Title: Homo sapiens TATA-binding protein-associated factor 2N (TAF15) (entries 1 to 235 of 943)

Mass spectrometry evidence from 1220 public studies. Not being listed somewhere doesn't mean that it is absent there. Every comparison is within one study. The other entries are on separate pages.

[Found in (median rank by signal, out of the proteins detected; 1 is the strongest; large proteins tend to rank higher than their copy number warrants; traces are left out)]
- Flp-In T-REx 293 cells | #67 of 8300 (1 study)
- Merkel cell carcinoma xenograft tumor (Homo sapiens with Mus musculus) | #150 of 11000 (1 study)
- SEM cells | #130 of 8100 (1 study)
- H441 cells | #170 of 7600 (3 studies, 62 to 1500)
- HSC-6 cells | #130 of 3200 (1 study)
- proximal tubular epithelial cells | #200 of 6400 (1 study)
- colon cancer cells | #190 of 6100 (1 study)
- hematopoietic stem cells | #150 of 3500 (1 study)
- OMM2.5 cells | #160 of 3400 (1 study)
- trophectoderm-like cells | #280 of 8600 (1 study)
- stem cell-derived islets | #210 of 4700 (1 study)
- KM12SM cells | #260 of 6700 (1 study)
- jejunal enteroids | #260 of 6700 (1 study)
- pancreatic neuroendocrine neoplasm | #270 of 7000 (1 study)
- BE(2)-C cells | #240 of 5400 (2 studies, 160 to 320)
- OVCAR-3 cells | #290 of 7300 (3 studies, 120 to 470)
- T-ALL cells | #230 of 4800 (2 studies, 230 to 240)
- A549-ACE2 cells (Homo sapiens with Severe acute respiratory syndrome-related coronavirus) | #260 of 5700 (1 study)
- JJN-3 cells | #320 of 8400 (1 study)
- CHME3 cells | #240 of 3800 (1 study)
- NBL-S cells | #250 of 3900 (1 study)
- SCC-25 cells | #230 of 3300 (1 study)
- NB1 cells | #370 of 8300 (2 studies, 130 to 620)
- imBMEP-A cells | #240 of 3500 (1 study)
- T2 cells | #280 of 4700 (1 study)
- LNCaP AI cells | #340 of 6700 (1 study)
- acute myeloid leukemia cells | #280 of 4300 (1 study)
- GSC456 glioblastoma stem cells | #360 of 7000 (1 study)
- nasal mucosa | #270 of 4000 (1 study)
- tonsil | #310 of 5000 (1 study)
- H1944 cells | #230 of 2700 (1 study)
- HT-29 cells | #380 of 7100 (6 studies, 150 to 720)
- B-ALL cells | #200 of 1800 (1 study)
- SH-SY5Y cells | #400 of 7300 (14 studies, middle half 200 to 910)
- RCC4 cells | #380 of 6300 (1 study)
- KM12C cells | #390 of 6800 (1 study)
- LP-1 cells | #440 of 8100 (1 study)
- SKOV3-IP1 cells | #390 of 6300 (1 study)
- skin-derived mast cells | #310 of 4100 (1 study)
- diffuse intrinsic pontine glioma cells | #260 of 2600 (1 study)
- jejunal mucosa | #400 of 6400 (1 study)
- OV231 cells | #430 of 7200 (1 study)
- tumor | #410 of 6200 (1 study)
- SK-MEL-147 cells | #470 of 8000 (1 study)
- LPS141 cells | #440 of 6600 (1 study)
- SK-MEL-239 cells | #370 of 4700 (1 study)
- BLM cells | #480 of 7700 (1 study)
- umbilical cord blood | #260 of 2200 (1 study)
- frontal lobe | #310 of 3000 (1 study)
- NLF cells | #340 of 3600 (1 study)
- N/TERT-1 keratinocytes | #480 of 6900 (1 study)
- SK-MEL-2 cells | #470 of 6600 (1 study)
- low-grade serous ovarian carcinoma cell lines | #430 of 5500 (1 study)
- MAST109 cells | #550 of 8700 (1 study)
- JeKo-1 cells | #440 of 5500 (1 study)
- Mast97 cells | #560 of 8700 (1 study)
- HPNE cells | #420 of 4900 (1 study)
- gastric cancer cell lines | #520 of 7500 (1 study)
- ABC-1 cells | #350 of 3300 (1 study)
- KBM-7 cells | #520 of 7500 (1 study)
- Panc 10.05 cells | #450 of 5500 (1 study)
- MOLT-4 cells | #460 of 5600 (2 studies, 350 to 570)
- iPSC-derived dopaminergic neurons | #580 of 8800 (1 study)
- mammary epithelial and breast cancer cell lines | #410 of 4300 (1 study)
- cardiac organoids | #520 of 6600 (1 study)
- memory T cells | #470 of 5500 (1 study)
- KCNR cells | #610 of 8700 (1 study)
- NCI-H2030 cells | #490 of 5600 (2 studies, 410 to 570)
- PSN1 cells | #620 of 8900 (1 study)
- esophageal epithelium | #340 of 2500 (1 study)
- SUIT-2.028 cells | #280 of 1700 (1 study)
- SW1990 cells | #570 of 7000 (1 study)
- iPSC-derived cardioids | #460 of 4600 (1 study)
- naive T cells | #510 of 5400 (1 study)
- A549-ACE2 cells | #530 of 5700 (3 studies, 270 to 1600)
- A549-ACE2 cells (Homo sapiens with Severe acute respiratory syndrome coronavirus 2) | #530 of 5700 (3 studies, 260 to 1600)
- RS4;11 cells | #540 of 5800 (1 study)
- head and neck squamous cell carcinoma tumor | #680 of 9200 (1 study)
- OPM-2 cells | #640 of 8100 (1 study)
- podocytes | #390 of 2900 (1 study)
- neural retina | #210 of 810 (1 study)
- prostate cancer cells | #620 of 7100 (3 studies, 270 to 1400)
- LNCaP-abl cells | #320 of 1900 (1 study)
- HMC3 cells | #680 of 8100 (2 studies, 620 to 740)
- HFFF-TERT fibroblasts (Homo sapiens with Vaccinia virus) | #630 of 6900 (2 studies, 520 to 750)
- HEK293T cells (Homo sapiens with Severe acute respiratory syndrome coronavirus 2) | #550 of 5200 (1 study)
- iPSC-derived cardiomyocytes | #590 of 6000 (7 studies, 98 to 1700)
- astrocytes (Homo sapiens with Human immunodeficiency virus 1 with Severe acute respiratory syndrome coronavirus 2) | #570 of 5600 (1 study)
- AML blasts | #580 of 5800 (2 studies, 480 to 680)
- Jurkat cells | #540 of 5000 (20 studies, middle half 390 to 1100)
- pluripotent stem cell-derived neurons | #490 of 4100 (1 study)
- NCI-H292 cells | #590 of 6000 (1 study)
- HFFF-TERT fibroblasts | #640 of 6900 (2 studies, 550 to 730)
- pancreatic islets | #530 of 4700 (3 studies, 230 to 2500)
- KGN cells | #490 of 4100 (3 studies, 270 to 810)
- HEK293 Flp-In cells | #710 of 8400 (1 study)
- K029A cells | #630 of 6600 (1 study)
- thymus | #430 of 3100 (1 study)
- SW620 cells | #550 of 5000 (6 studies, 75 to 870)
- NCI-H23 cells | #610 of 6100 (2 studies, 120 to 1100)
- RD cells | #690 of 7700 (2 studies, 60 to 1300)
- skin tumor | #460 of 3500 (2 studies, 160 to 760)
- metastatic pancreatic ductal adenocarcinoma tumor | #660 of 7000 (1 study)
- A549 cells (Homo sapiens with Influenza A virus) | #670 of 7100 (4 studies, 72 to 1400)
- SW480 cells | #640 of 6500 (9 studies, middle half 370 to 970)
- SGBS preadipocytes | #410 of 2600 (1 study)
- EBC-1 cells | #570 of 5000 (2 studies, 250 to 890)
- CD8+ T cells | #410 of 2600 (3 studies, 370 to 870)
- AMO-1 cells | #510 of 3900 (2 studies, 500 to 520)
- CD34+ hematopoietic stem/progenitor cells | #680 of 7000 (1 study)
- astrocytes (Homo sapiens with Severe acute respiratory syndrome coronavirus 2) | #610 of 5600 (1 study)
- EGI-1 cells | #620 of 5800 (1 study)
- iPSC-derived neurons | #680 of 6800 (6 studies, 130 to 2500)
- KG-1 cells | #640 of 6000 (1 study)
- CD34+ bone marrow cells | #530 of 4100 (1 study)
- HaCaT cells | #470 of 3200 (8 studies, middle half 380 to 980)
- nasal epithelium ALI culture | #540 of 4300 (1 study)
- nasal epithelium ALI culture (Homo sapiens with Severe acute respiratory syndrome coronavirus 2) | #550 of 4300 (1 study)
- iPSC-derived astrocytes (Homo sapiens with JC polyomavirus) | #740 of 7600 (1 study)
- KG-1a cells | #660 of 6000 (1 study)
- KYSE-270 cells | #780 of 8300 (1 study)
- HSMM-C3 cells | #550 of 4100 (1 study)
- MM.1S cells | #650 of 5600 (8 studies, middle half 480 to 1000)
- iPSC-derived cardiac cells | #720 of 6800 (1 study)
- SiHa cells (Homo sapiens with Human papillomavirus type 16) | #540 of 3900 (1 study)
- KMS-34 cells | #600 of 4700 (1 study)
- A549 cells (Homo sapiens with Simian adenovirus Y25 with Severe acute respiratory syndrome coronavirus 2) | #710 of 6400 (1 study)
- SET-2 cells | #680 of 5900 (1 study)
- fibroblasts (Homo sapiens with Human betaherpesvirus 5) | #740 of 6900 (1 study)
- hESC-derived organoids | #760 of 7200 (1 study)
- THP-1 macrophages (Homo sapiens with Vaccinia virus) | #760 of 7200 (1 study)
- iPSC-derived astrocytes | #750 of 6800 (4 studies, 370 to 1500)
- OV81.2 cells | #770 of 7200 (1 study)
- H460 cells | #630 of 4800 (2 studies, 340 to 910)
- UT-7 cells | #700 of 5900 (1 study)
- colorectal cancer organoids | #720 of 6200 (3 studies, 420 to 1800)
- renal proximal tubular epithelial cells | #800 of 7500 (1 study)
- intermediate monocytes | #590 of 4100 (1 study)
- dermal lymphatic endothelial cells | #630 of 4600 (1 study)
- peripheral blood leukemia cells | #700 of 5600 (3 studies, 690 to 1100)
- urothelial cells | #810 of 7500 (1 study)
- SW1463 cells | #870 of 8600 (1 study)
- renal proximal tubular epithelial cells (Homo sapiens with BK polyomavirus) | #820 of 7500 (1 study)
- 22Rv1 cells | #670 of 5000 (8 studies, middle half 150 to 1400)
- peripheral blood mononuclear cells | #760 of 6300 (3 studies, 440 to 1000)
- SU.86.86 cells | #850 of 7900 (1 study)
- VCaP cells | #800 of 7100 (1 study)
- HEK293 cells | #750 of 6000 (43 studies, middle half 380 to 1200)
- gingival crevicular fluid (Homo sapiens with microbial community) | #480 of 2500 (1 study)
- jejunal enterocytes | #770 of 6200 (1 study)
- A549 cells (Homo sapiens with Severe acute respiratory syndrome coronavirus 2) | #630 of 4100 (4 studies, 300 to 1000)
- Ishikawa cells | #720 of 5400 (2 studies, 360 to 1100)
- iPSC-derived myoblasts | #750 of 5700 (1 study)
- OCI-Ly1 cells | #890 of 7900 (1 study)
- urothelial cells (Homo sapiens with BK polyomavirus) | #870 of 7500 (1 study)
- induced regulatory T cells | #600 of 3500 (1 study)
- neuroblastoma cells | #620 of 3800 (1 study)
- H1975 cells | #560 of 3000 (1 study)
- peripheral blood AML blasts | #750 of 5500 (1 study)
- WI-38 cells | #520 of 2500 (1 study)
- EA.hy926 cells | #920 of 7900 (2 studies, 110 to 1700)
- SK-HEP-1 cells | #620 of 3600 (1 study)
- RC-K8 cells | #920 of 7800 (1 study)
- SD-1 cells | #790 of 5700 (1 study)
- A549 cells | #820 of 6200 (28 studies, middle half 540 to 1400)
- H1792 cells | #560 of 2900 (1 study)
- KM12 cells | #780 of 5500 (2 studies, 280 to 1300)
- BT40 cells | #720 of 4600 (1 study)
- cancer cell lines | #880 of 6900 (2 studies, 600 to 1200)
- BT-549 cells | #810 of 5900 (4 studies, 170 to 1300)
- H9 embryonic stem cells | #720 of 4600 (1 study)
- kidney tubular epithelial cells | #1000 of 9200 (1 study)
- glioblastoma stem cells | #580 of 2900 (2 studies, 410 to 750)
- A431 cells | #840 of 6200 (4 studies, 350 to 3000)
- glioblastoma cells | #760 of 5000 (6 studies, 130 to 3500)
- RERF-LC-KJ cells | #620 of 3300 (1 study)
- DLD-1 cells | #670 of 3800 (9 studies, middle half 510 to 870)
- valve interstitial cells | #950 of 7600 (1 study)
- ovarian carcinoma | #730 of 4400 (1 study)
- ME-1 cells | #830 of 5800 (1 study)
- fibroblasts | #910 of 6800 (3 studies, 720 to 1000)
- umbilical vein endothelial cells | #710 of 4100 (6 studies, 230 to 2000)
- BeWo b30 cells | #700 of 4000 (1 study)
- fibroblasts (Homo sapiens with human cytomegalovirus) | #900 of 6600 (1 study)
- MOLM-13 cells | #780 of 4800 (4 studies, 210 to 1800)
- activated CD4+ T cells | #660 of 3400 (1 study)
- SIG-M5 cells | #860 of 5800 (1 study)
- fibroblasts (Homo sapiens with Murine respirovirus) | #960 of 7300 (1 study)
- Kasumi-1 cells | #760 of 4500 (3 studies, 660 to 2200)
- HUVEC-CS cells | #880 of 5900 (1 study)
- peripheral blood leukocytes | #730 of 4100 (1 study)
- epidermal keratinocytes | #620 of 2900 (3 studies, 220 to 1300)
- PANC-1 and stellate cell co-culture | #540 of 2200 (1 study)
- BJ-5ta cells | #920 of 6400 (1 study)
- pancreatic tumor | #1000 of 8200 (2 studies, 180 to 1900)
- differentiated SH-SY5Y cells | #420 of 1300 (1 study)
- PL-21 cells | #880 of 5700 (1 study)
- RPE1 cells | #640 of 3000 (5 studies, 240 to 1300)
- RMG-1 cells | #590 of 2500 (1 study)
- NCI-H1975 cells | #870 of 5500 (2 studies, 510 to 1200)
- lymphoma cell lines | #1100 of 9100 (1 study)
- T24 cells | #900 of 5700 (3 studies, 47 to 1800)
- cerebral organoids | #870 of 5400 (9 studies, middle half 600 to 1000)
- JHOC-5 cells | #850 of 5100 (1 study)
- endometrium | #750 of 4000 (1 study)
- HEL92.1.7 cells | #920 of 5800 (1 study)
- NCI-H929 cells | #1100 of 8500 (1 study)
- VL-17A cells | #940 of 6100 (1 study)
- skin | #720 of 3600 (6 studies, 180 to 2100)
- OVCAR-8 cells | #940 of 6000 (3 studies, 780 to 1500)
- Hs 578T cells | #910 of 5600 (2 studies, 580 to 1200)
- GP2d cells | #950 of 6200 (1 study)
- IMR-32 cells | #680 of 3200 (1 study)
- MelJuSo cells | #870 of 5000 (2 studies, 400 to 1300)
- A2780 cells | #960 of 6100 (4 studies, 130 to 1600)
- embryoid bodies | #1000 of 7200 (1 study)
- HCT116 cells | #910 of 5400 (32 studies, middle half 540 to 1400)
- chorionic villus | #320 of 680 (1 study)
- SeAx cells | #740 of 3500 (1 study)
- SKM-1 cells | #980 of 6000 (1 study)
- HaCaT cells (Homo sapiens with Human alphaherpesvirus 1) | #970 of 5800 (1 study)
- alveolar type 2 epithelial cells | #650 of 2600 (1 study)
- T47D cells | #880 of 4800 (7 studies, 130 to 2900)
- LS1034 cells | #1100 of 7900 (1 study)
- HEK293T cells | #930 of 5300 (43 studies, middle half 510 to 1400)
- iPSC-derived cortical neurons | #950 of 5500 (2 studies, 620 to 1300)
- 293T cells (Homo sapiens with Severe acute respiratory syndrome coronavirus 2) | #1100 of 7600 (1 study)
- OCI-AML5 cells | #980 of 5900 (1 study)
- RPMI-8226 cells | #900 of 4900 (3 studies, 420 to 1400)
- SiHa cells | #490 of 1400 (1 study)
- Mono-Mac-6 cells | #1000 of 6000 (1 study)
- MIA PaCa-2 cells | #920 of 5100 (13 studies, middle half 760 to 1100)
- melanoma | #1000 of 6100 (2 studies, 420 to 1600)
- thoracic aorta | #1100 of 6800 (1 study)
- neural progenitor cells | #990 of 5700 (5 studies, 360 to 1300)